**DARS, Aspartate--tRNA ligase, cytoplasmic in Homo sapiens [C9JLC1]**

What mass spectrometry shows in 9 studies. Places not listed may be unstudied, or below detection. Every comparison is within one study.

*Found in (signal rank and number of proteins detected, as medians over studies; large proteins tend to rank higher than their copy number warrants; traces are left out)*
• giant cell tumor of bone cells  no. 250 of 7000 (1 study)
• osteosarcoma cells  no. 270 of 7100 (1 study)
• NALM-6 cells  no. 300 of 8100 (1 study)
• osteoblasts  no. 430 of 7100 (1 study)
• ReN-derived astrocytes  no. 280 of 2300 (1 study)
• brain microvascular endothelial cells  no. 380 of 4400 (2 studies, 310 to 460)
• bone marrow mesenchymal stem cells  no. 830 of 7100 (1 study)

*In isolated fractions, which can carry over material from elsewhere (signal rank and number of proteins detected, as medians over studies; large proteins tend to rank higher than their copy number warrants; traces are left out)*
• K562 cells, NP-40-soluble fraction  no. 140 of 5400 (1 study)
• Huh7 cells, cytoplasm  no. 140 of 5700 (1 study)
• brain microvascular endothelial cells, extracellular vesicles  no. 220 of 2900 (1 study)

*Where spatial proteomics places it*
• cytosol  NCI-H2009 cells, NCI-H727 cells

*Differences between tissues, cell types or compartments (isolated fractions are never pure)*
• laser-microdissected formalin-fixed paraffin-embedded lung sections from people with idiopathic pulmonary fibrosis; blood vessels vs alveoli: 5.5-fold higher (n=3)